## Phosphosite changes in human coronary artery endothelial cells after 15 min of VEGFA

Human coronary artery endothelial cells in culture received 25 ng/ml VEGFA for 15 minutes and were compared with untreated cells. Phosphopeptides were enriched before label-free mass spectrometry. VEGFA binds the receptor tyrosine kinase VEGFR2 and rapidly activates phospholipase C, protein kinase C, ERK and p38 MAP kinase pathways, which drive endothelial migration and permeability.

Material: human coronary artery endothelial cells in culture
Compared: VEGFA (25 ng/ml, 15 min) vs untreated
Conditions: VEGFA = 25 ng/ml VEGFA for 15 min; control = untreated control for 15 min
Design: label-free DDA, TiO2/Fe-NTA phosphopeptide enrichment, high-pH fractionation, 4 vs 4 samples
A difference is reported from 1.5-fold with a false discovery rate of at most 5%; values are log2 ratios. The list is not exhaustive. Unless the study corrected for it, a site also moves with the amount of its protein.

Of 6691 phosphorylation sites compared, 15 were higher and 4 lower in “VEGFA” than in “control”.

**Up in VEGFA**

| gene | site | protein id | name | log2 fold change | consistent replicates |
| --- | --- | --- | --- | --- | --- |
| UBAP1 | S146 | Q9NZ09 | Ubiquitin-associated protein 1 | +4.7 | 4/4 |
| PDCD4 | T93 | Q53EL6 | Programmed cell death protein 4 | +4.3 | 3/3 |
| FUNDC2 | S151 | Q9BWH2 | FUN14 domain-containing protein 2 | +3.8 | 4/4 |
| ANLN | S485 | Q9NQW6 | Anillin | +3.4 | 4/4 |
| THRAP3 | S575 | Q9Y2W1 | Thyroid hormone receptor-associated protein 3 | +3.3 | 4/4 |
| AHNAK | S3426 | Q09666 | Neuroblast differentiation-associated protein AHNAK | +3.2 | 4/4 |
| VAPB | S158 | O95292 | Vesicle-associated membrane protein-associated protein B/C | +3.1 | 4/4 |
| TMX1 | S270 | Q9H3N1 | Thioredoxin-related transmembrane protein 1 | +3.0 | 4/4 |
| PHLDB1 | S430 | Q86UU1 | Pleckstrin homology-like domain family B member 1 | +3.0 | 4/4 |
| DOCK7 | S452 | Q96N67 | Dedicator of cytokinesis protein 7 | +2.5 | 4/4 |
| PLCB3 | S537 | Q01970 | 1-phosphatidylinositol 4,5-bisphosphate phosphodiesterase beta-3 | +2.5 | 4/4 |
| MARCKS | S118 | P29966 | Myristoylated alanine-rich C-kinase substrate | +2.5 | 4/4 |
| HSPB1 | S82 | P04792 | Heat shock protein beta-1 | +2.0 | 4/4 |
| AHNAK | T4100 | Q09666 | Neuroblast differentiation-associated protein AHNAK | +1.8 | 4/4 |
| AKAP12 | S286 | Q02952 | A-kinase anchor protein 12 | +1.7 | 4/4 |

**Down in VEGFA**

| gene | site | accession | name | log2 fold change | consistent replicates |
| --- | --- | --- | --- | --- | --- |
| MTMR2 | S631 | Q13614 | Phosphatidylinositol-3,5-bisphosphate 3-phosphatase MTMR2 | -6.2 | 3/3 |
| AHNAK | S5749 | Q09666 | Neuroblast differentiation-associated protein AHNAK | -2.7 | 4/4 |
| MAP1B | S1256 | P46821 | Microtubule-associated protein 1B | -2.0 | 4/4 |
| ITPRID2 | S668 | P28290 | Protein ITPRID2 | -1.6 | 4/4 |

The sites that rise include HSPB1 S82, a known target downstream of the VEGF-activated kinases p38 and MK2. Several sites on the large scaffold AHNAK change, some up and some down. The largest fold changes, such as the drop at MTMR2 S631, probably belong to sites barely detected under one condition, so their size is less reliable than their direction.